Title: RNF144A (E3 ubiquitin-protein ligase RNF144A), Homo sapiens

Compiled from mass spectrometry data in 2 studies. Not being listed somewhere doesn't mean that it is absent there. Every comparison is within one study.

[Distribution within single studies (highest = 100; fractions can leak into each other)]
PEER cells 100, COG-LL-402h cells 86, CCRF-HSB-2 cells 83, COG-LL-332h cells 74, down to ALL-PO cells 14

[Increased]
elesclomol with CuCl2 vs vehicle (DMSO) — human HT-1080 fibrosarcoma cells — 1.5x (n=3)
RSL3 vs vehicle (DMSO) — human HT-1080 fibrosarcoma cells — 2.5x (n=3)